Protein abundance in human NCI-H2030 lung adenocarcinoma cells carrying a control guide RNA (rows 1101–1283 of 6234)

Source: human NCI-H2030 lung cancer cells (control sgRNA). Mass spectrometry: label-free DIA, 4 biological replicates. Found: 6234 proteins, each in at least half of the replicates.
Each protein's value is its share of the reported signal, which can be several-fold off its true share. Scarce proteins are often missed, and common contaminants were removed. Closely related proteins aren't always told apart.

1101. Membrane-bound acylglycerophosphatidylinositol O-acyltransferase MBOAT7 (MBOAT7) [Q96N66]: 150 ppm
1102. Secernin-1 (SCRN1) [Q12765]: 150 ppm
1103. Probable E3 ubiquitin-protein ligase IRF2BPL (IRF2BPL) [Q9H1B7]: 150 ppm
1104. Casein kinase I isoform alpha (CSNK1A1) [P48729]: 150 ppm
1105. Calpastatin (CAST) [P20810]: 150 ppm
1106. NADH dehydrogenase [ubiquinone] 1 beta subcomplex subunit 6 (NDUFB6) [O95139]: 150 ppm
1107. Nuclear factor NF-kappa-B p100 subunit (NFKB2) [Q00653]: 150 ppm
1108. CCHC-type zinc finger nucleic acid binding protein (CNBP) [P62633]: 150 ppm
1109. AP-2 complex subunit alpha-1 (AP2A1) [O95782]: 150 ppm
1110. Guanine nucleotide-exchange factor SEC12 (PREB) [Q9HCU5]: 150 ppm
1111. NPC intracellular cholesterol transporter 2 (NPC2) [P61916]: 150 ppm
1112. Cytochrome c oxidase subunit 6B1 (COX6B1) [P14854]: 150 ppm
1113. ADP-ribosylation factor-like protein 8B (ARL8B) [Q9NVJ2]: 150 ppm
1114. Phosphomevalonate kinase (PMVK) [Q15126]: 150 ppm
1115. Sigma intracellular receptor 2 (TMEM97) [Q5BJF2]: 150 ppm
1116. Guanine nucleotide-binding protein-like 1 (GNL1) [P36915]: 150 ppm
1117. Thymidylate kinase (DTYMK) [P23919]: 150 ppm
1118. Coatomer subunit beta (COPB1) [P53618]: 150 ppm
1119. Small ribosomal subunit protein uS10m (MRPS10) [P82664]: 150 ppm
1120. Ubiquitin thioesterase OTUB1 (OTUB1) [Q96FW1]: 150 ppm
1121. Cation-independent mannose-6-phosphate receptor (IGF2R) [P11717]: 150 ppm
1122. Endophilin-A2 (SH3GL1) [Q99961]: 150 ppm
1123. Prolyl endopeptidase (PREP) [P48147]: 150 ppm
1124. Cysteine and histidine-rich domain-containing protein 1 (CHORDC1) [Q9UHD1]: 150 ppm
1125. Dolichyl-diphosphooligosaccharide--protein glycosyltransferase subunit STT3A (STT3A) [P46977]: 150 ppm
1126. Nuclear pore membrane glycoprotein 210 (NUP210) [Q8TEM1]: 150 ppm
1127. Glyoxylate reductase/hydroxypyruvate reductase (GRHPR) [Q9UBQ7]: 150 ppm
1128. Dolichol-phosphate mannosyltransferase subunit 1 (DPM1) [O60762]: 150 ppm
1129. Dynamin-1-like protein (DNM1L) [O00429]: 150 ppm
1130. Alpha-galactosidase A (GLA) [P06280]: 150 ppm
1131. Cation-dependent mannose-6-phosphate receptor (M6PR) [P20645]: 150 ppm
1132. SEC23-interacting protein (SEC23IP) [Q9Y6Y8]: 150 ppm
1133. NSFL1 cofactor p47 (NSFL1C) [Q9UNZ2]: 150 ppm
1134. Polyribonucleotide nucleotidyltransferase 1, mitochondrial (PNPT1) [Q8TCS8]: 150 ppm
1135. Glutamine--fructose-6-phosphate aminotransferase [isomerizing] 1 (GFPT1) [Q06210]: 150 ppm
1136. Ubiquitin-like modifier-activating enzyme 6 (UBA6) [A0AVT1]: 150 ppm
1137. Splicing factor 3A subunit 1 (SF3A1) [Q15459]: 150 ppm
1138. Aflatoxin B1 aldehyde reductase member 2 (AKR7A2) [O43488]: 150 ppm
1139. Ubiquitin recognition factor in ER-associated degradation protein 1 (UFD1) [Q92890]: 150 ppm
1140. Coxsackievirus and adenovirus receptor (CXADR) [P78310]: 140 ppm
1141. Rho guanine nucleotide exchange factor 1 (ARHGEF1) [Q92888]: 140 ppm
1142. Melanoma inhibitory activity protein 2 (MIA2) [Q96PC5]: 140 ppm
1143. Histone-arginine methyltransferase CARM1 (CARM1) [Q86X55]: 140 ppm
1144. NADH dehydrogenase [ubiquinone] flavoprotein 1, mitochondrial (NDUFV1) [P49821]: 140 ppm
1145. Prolyl 4-hydroxylase subunit alpha-1 (P4HA1) [P13674]: 140 ppm
1146. Ribonucleoside-diphosphate reductase large subunit (RRM1) [P23921]: 140 ppm
1147. Oligoribonuclease, mitochondrial (REXO2) [Q9Y3B8]: 140 ppm
1148. N-acetylglucosamine-6-sulfatase (GNS) [P15586]: 140 ppm
1149. Shootin-1 (SHTN1) [A0MZ66]: 140 ppm
1150. Syntaxin-binding protein 3 (STXBP3) [O00186]: 140 ppm
1151. Fermitin family homolog 2 (FERMT2) [Q96AC1]: 140 ppm
1152. Cytochrome c1, heme protein, mitochondrial (CYC1) [P08574]: 140 ppm
1153. Ribosome biogenesis regulatory protein homolog (RRS1) [Q15050]: 140 ppm
1154. Ubiquitin-like protein 5 (UBL5) [Q9BZL1]: 140 ppm
1155. DnaJ homolog subfamily A member 3, mitochondrial (DNAJA3) [Q96EY1]: 140 ppm
1156. FAS-associated factor 2 (FAF2) [Q96CS3]: 140 ppm
1157. C-terminal-binding protein 2 (CTBP2/CTBP1) [P56545]: 140 ppm
1158. Cleavage stimulation factor subunit 2 (CSTF2/CSTF2T) [P33240]: 140 ppm
1159. Ran-binding protein 9 (RANBP9) [Q96S59]: 140 ppm
1160. Nuclear factor of activated T-cells 5 (NFAT5) [O94916]: 140 ppm
1161. Cytochrome c oxidase subunit 7A2, mitochondrial (COX7A2) [P14406]: 140 ppm
1162. Nicotinate phosphoribosyltransferase (NAPRT) [Q6XQN6]: 140 ppm
1163. CDGSH iron-sulfur domain-containing protein 1 (CISD1) [Q9NZ45]: 140 ppm
1164. Eukaryotic translation initiation factor 3 subunit M (EIF3M) [Q7L2H7]: 140 ppm
1165. Heme oxygenase 1 (HMOX1) [P09601]: 140 ppm
1166. NADH dehydrogenase [ubiquinone] 1 alpha subcomplex subunit 8 (NDUFA8) [P51970]: 140 ppm
1167. Myotrophin (MTPN) [P58546]: 140 ppm
1168. General transcription factor II-I (GTF2I) [P78347]: 140 ppm
1169. Transmembrane emp24 domain-containing protein 9 (TMED9) [Q9BVK6]: 140 ppm
1170. Protein SCO1 homolog, mitochondrial (SCO1) [O75880]: 140 ppm
1171. Sphingosine-1-phosphate phosphatase 1 (SGPP1) [Q9BX95]: 140 ppm
1172. NADH dehydrogenase [ubiquinone] 1 alpha subcomplex subunit 10, mitochondrial (NDUFA10) [O95299]: 140 ppm
1173. Tropomyosin beta chain (TPM2) [P07951]: 140 ppm
1174. Interferon-induced, double-stranded RNA-activated protein kinase (EIF2AK2) [P19525]: 140 ppm
1175. Aldo-keto reductase family 1 member A1 (AKR1A1) [P14550]: 140 ppm
1176. RNA-binding protein 25 (RBM25) [P49756]: 140 ppm
1177. Electrogenic aspartate/glutamate antiporter SLC25A13, mitochondrial (SLC25A13) [Q9UJS0]: 140 ppm
1178. Programmed cell death protein 5 (PDCD5) [O14737]: 140 ppm
1179. MARCKS-related protein (MARCKSL1) [P49006]: 140 ppm
1180. m7GpppX diphosphatase (DCPS) [Q96C86]: 140 ppm
1181. Mannosyl-oligosaccharide glucosidase (MOGS) [Q13724]: 140 ppm
1182. Protein diaphanous homolog 1 (DIAPH1) [O60610]: 140 ppm
1183. Dual specificity mitogen-activated protein kinase kinase 1 (MAP2K1) [Q02750]: 140 ppm
1184. Cilia- and flagella-associated protein 20 (CFAP20) [Q9Y6A4]: 140 ppm
1185. CTP synthase 1 (CTPS1) [P17812]: 140 ppm
1186. Casein kinase II subunit alpha (CSNK2A1) [P68400]: 140 ppm
1187. Large ribosomal subunit protein uL11m (MRPL11) [Q9Y3B7]: 140 ppm
1188. RNA-binding protein 14 (RBM14) [Q96PK6]: 140 ppm
1189. L-2-hydroxyglutarate dehydrogenase, mitochondrial (L2HGDH) [Q9H9P8]: 140 ppm
1190. cAMP-dependent protein kinase type II-alpha regulatory subunit (PRKAR2A) [P13861]: 140 ppm
1191. Dynactin subunit 3 (DCTN3) [O75935]: 140 ppm
1192. Apoptotic chromatin condensation inducer in the nucleus (ACIN1) [Q9UKV3]: 140 ppm
1193. Actin-related protein 2/3 complex subunit 5-like protein (ARPC5L) [Q9BPX5]: 140 ppm
1194. DNA-directed RNA polymerases I, II, and III subunit RPABC3 (POLR2H) [P52434]: 140 ppm
1195. Ras-related protein Rab-13 (RAB13) [P51153]: 140 ppm
1196. Ribosomal RNA processing protein 1 homolog B (RRP1B) [Q14684]: 140 ppm
1197. Signal recognition particle subunit SRP54 (SRP54) [P61011]: 130 ppm
1198. AP-1 complex subunit mu-1 (AP1M1/AP1M2) [Q9BXS5]: 130 ppm
1199. Deaminated glutathione amidase (NIT1) [Q86X76]: 130 ppm
1200. RNA-binding protein FXR2 (FXR2) [P51116]: 130 ppm
1201. Nucleoside diphosphate kinase 3 (NME3) [Q13232]: 130 ppm
1202. H/ACA ribonucleoprotein complex subunit DKC1 (DKC1) [O60832]: 130 ppm
1203. GDP-L-fucose synthase (GFUS) [Q13630]: 130 ppm
1204. Serine/threonine-protein phosphatase 2A 55 kDa regulatory subunit B alpha isoform (PPP2R2A/PPP2R2C) [P63151]: 130 ppm
1205. Transducin beta-like protein 2 (TBL2) [Q9Y4P3]: 130 ppm
1206. Pyrroline-5-carboxylate reductase 2 (PYCR2) [Q96C36]: 130 ppm
1207. Prenylcysteine oxidase 1 (PCYOX1) [Q9UHG3]: 130 ppm
1208. Protein SGT1 homolog (SUGT1) [Q9Y2Z0]: 130 ppm
1209. BUB3-interacting and GLEBS motif-containing protein ZNF207 (ZNF207) [O43670]: 130 ppm
1210. Trophoblast glycoprotein (TPBG) [Q13641]: 130 ppm
1211. Glucosamine 6-phosphate N-acetyltransferase (GNPNAT1) [Q96EK6]: 130 ppm
1212. H/ACA ribonucleoprotein complex subunit 1 (GAR1) [Q9NY12]: 130 ppm
1213. MTOR-associated protein MEAK7 (MEAK7) [Q6P9B6]: 130 ppm
1214. Acyl-CoA-binding protein (DBI) [P07108]: 130 ppm
1215. Small ribosomal subunit protein uS5m (MRPS5) [P82675]: 130 ppm
1216. TP53-binding protein 1 (TP53BP1) [Q12888]: 130 ppm
1217. Translin (TSN) [Q15631]: 130 ppm
1218. 2',3'-cyclic-nucleotide 3'-phosphodiesterase (CNP) [P09543]: 130 ppm
1219. NADH dehydrogenase [ubiquinone] iron-sulfur protein 5 (NDUFS5) [O43920]: 130 ppm
1220. Haloacid dehalogenase-like hydrolase domain-containing 5 (HDHD5) [Q9BXW7]: 130 ppm
1221. Large ribosomal subunit protein bL9m (MRPL9) [Q9BYD2]: 130 ppm
1222. Replication protein A 32 kDa subunit (RPA2) [P15927]: 130 ppm
1223. Pre-mRNA-processing factor 40 homolog A (PRPF40A) [O75400]: 130 ppm
1224. Cingulin (CGN) [Q9P2M7]: 130 ppm
1225. CDP-diacylglycerol--inositol 3-phosphatidyltransferase (CDIPT) [O14735]: 130 ppm
1226. Tyrosine-protein phosphatase non-receptor type 1 (PTPN1) [P18031]: 130 ppm
1227. Coronin-1C (CORO1C) [Q9ULV4]: 130 ppm
1228. Ataxin-2-like protein (ATXN2L) [Q8WWM7]: 130 ppm
1229. Splicing factor 3B subunit 6 (SF3B6) [Q9Y3B4]: 130 ppm
1230. Jupiter microtubule associated homolog 2 (JPT2) [Q9H910]: 130 ppm
1231. Probable ATP-dependent RNA helicase DDX27 (DDX27) [Q96GQ7]: 130 ppm
1232. Dehydrogenase/reductase SDR family member 4 (DHRS4) [Q9BTZ2]: 130 ppm
1233. Probable bifunctional dTTP/UTP pyrophosphatase/methyltransferase protein (ASMTL) [O95671]: 130 ppm
1234. Multifunctional procollagen lysine hydroxylase and glycosyltransferase LH3 (PLOD3) [O60568]: 130 ppm
1235. Rho-associated protein kinase 2 (ROCK2) [O75116]: 130 ppm
1236. Apoptosis inhibitor 5 (API5) [Q9BZZ5]: 130 ppm
1237. Selenide, water dikinase 1 (SEPHS1) [P49903]: 130 ppm
1238. Scaffold attachment factor B1 (SAFB) [Q15424]: 130 ppm
1239. Gamma-glutamylcyclotransferase (GGCT) [O75223]: 130 ppm
1240. DnaJ homolog subfamily B member 1 (DNAJB1) [P25685]: 130 ppm
1241. Ras-related protein Rab-8A (RAB8A) [P61006]: 130 ppm
1242. Succinate--CoA ligase [GDP-forming] subunit beta, mitochondrial (SUCLG2) [Q96I99]: 130 ppm
1243. Selenocysteine insertion sequence-binding protein 2 (SECISBP2) [Q96T21]: 130 ppm
1244. Mitochondrial fission 1 protein (FIS1) [Q9Y3D6]: 130 ppm
1245. Plasmolipin (PLLP) [Q9Y342]: 130 ppm
1246. Pyruvate carboxylase, mitochondrial (PC) [P11498]: 130 ppm
1247. Coatomer subunit gamma-1 (COPG1) [Q9Y678]: 130 ppm
1248. Ras-related protein Rab-27A (RAB27A) [P51159]: 130 ppm
1249. Matrix metalloproteinase-14 (MMP14) [P50281]: 130 ppm
1250. Rab-like protein 3 (RABL3) [Q5HYI8]: 130 ppm
1251. Ribosome-binding protein 1 (RRBP1) [Q9P2E9]: 130 ppm
1252. SUMO-activating enzyme subunit 1 (SAE1) [Q9UBE0]: 130 ppm
1253. Myotubularin-related protein 5 (SBF1) [O95248]: 130 ppm
1254. Elongation factor Ts, mitochondrial (TSFM) [P43897]: 130 ppm
1255. Drebrin-like protein (DBNL) [Q9UJU6]: 130 ppm
1256. Sorting nexin-1 (SNX1) [Q13596]: 130 ppm
1257. Kinesin light chain 1 (KLC1) [Q07866]: 130 ppm
1258. Myosin-14 (MYH14) [Q7Z406]: 130 ppm
1259. Insulin-like growth factor 2 mRNA-binding protein 3 (IGF2BP3) [O00425]: 130 ppm
1260. eIF5-mimic protein 1 (BZW2) [Q9Y6E2]: 130 ppm
1261. TIP41-like protein (TIPRL) [O75663]: 130 ppm
1262. Cytochrome b5 type B (CYB5B) [O43169]: 130 ppm
1263. Metaxin-1 (MTX1) [Q13505]: 130 ppm
1264. Histone H2A type 1-D (H2AC7) [P20671]: 130 ppm
1265. Alpha-centractin (ACTR1A) [P61163]: 130 ppm
1266. Structural maintenance of chromosomes protein 4 (SMC4) [Q9NTJ3]: 130 ppm
1267. Tripeptidyl-peptidase 1 (TPP1) [O14773]: 130 ppm
1268. Vesicle transport protein SEC20 (BNIP1) [Q12981]: 130 ppm
1269. AMP deaminase 2 (AMPD2) [Q01433]: 130 ppm
1270. ATP-dependent RNA helicase DDX18 (DDX18) [Q9NVP1]: 130 ppm
1271. Cytotoxic granule associated RNA binding protein TIA1 (TIA1/TIAL1) [P31483]: 130 ppm
1272. Phosphoserine phosphatase (PSPH) [P78330]: 130 ppm
1273. Transmembrane protein 33 (TMEM33) [P57088]: 130 ppm
1274. Neutral amino acid transporter B(0) (SLC1A5) [Q15758]: 130 ppm
1275. 5'-AMP-activated protein kinase subunit gamma-1 (PRKAG1) [P54619]: 130 ppm
1276. Protein Mdm4 (MDM4) [O15151]: 120 ppm
1277. ADP-ribosylation factor 5 (ARF5) [P84085]: 120 ppm
1278. U6 snRNA-associated Sm-like protein LSm4 (LSM4) [Q9Y4Z0]: 120 ppm
1279. Histone acetyltransferase p300 (EP300) [Q09472]: 120 ppm
1280. Twinfilin-2 (TWF2) [Q6IBS0]: 120 ppm
1281. Platelet-activating factor acetylhydrolase IB subunit alpha2 (PAFAH1B2) [P68402]: 120 ppm
1282. Far upstream element-binding protein 3 (FUBP3) [Q96I24]: 120 ppm
1283. Interferon-induced protein with tetratricopeptide repeats 3 (IFIT3) [O14879]: 120 ppm